# cbcX Choline / betaine / carnitine ABC transporter-substrate binding protein in Pseudomonas putida

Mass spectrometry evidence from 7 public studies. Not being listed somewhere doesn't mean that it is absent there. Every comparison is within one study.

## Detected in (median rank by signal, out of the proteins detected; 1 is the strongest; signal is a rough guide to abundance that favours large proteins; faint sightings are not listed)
cultured cells  rank 500 of 2100 (7 studies, 110 to 920)

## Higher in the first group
Pseudomonas putida KT2440 CRISPRi strains engineered for isoprenol production; CRISPRi PP_0368+PP_0528+PP_0812 vs control strain: 1.8x (n=3)
Pseudomonas putida KT2440 CRISPRi strains engineered for isoprenol production; CRISPRi PP_0368+PP_0812+PP_0814 vs control strain: 1.5x (n=3)
Pseudomonas putida KT2440 CRISPRi strains engineered for isoprenol production; CRISPRi PP_0751+PP_0815+PP_4189 vs control strain: 1.8x (n=3)
Pseudomonas putida KT2440 CRISPRi strains engineered for isoprenol production; CRISPRi PP_0751+PP_4191 vs control strain: 1.9x (n=3); this study has 7 more such comparisons

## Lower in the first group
engineered Pseudomonas putida KT2440 strain grown in M9 minimal medium; L-malate added to D-alanine vs D-alanine alone: 3.1x (n=3)
engineered Pseudomonas putida KT2440 strain grown in M9 minimal medium; p-coumarate added to D-alanine and L-malate vs D-alanine and L-malate alone: 1.7x (n=3)
Pseudomonas putida KT2440 strain HGL0638 cultured in M9 glucose medium; isoprenol vs no isoprenol: 2.1x (n=3)
Pseudomonas putida KT2440 strain HGL0640 cultured in M9 glucose medium; isoprenol vs no isoprenol: 4.3x (n=3)
Pseudomonas putida KT2440 cells in early exponential growth; 30 mM NaF vs no NaF in PP_3125 deletion: 1.8x (n=3)
Pseudomonas putida KT2440 cells; 0.5 uM PQQ vs DMSO, start-phase culture: 1.5x (n=4)
Pseudomonas putida KT2440 cells; 50 uM PQQ vs DMSO, start-phase culture: 1.6x (n=4)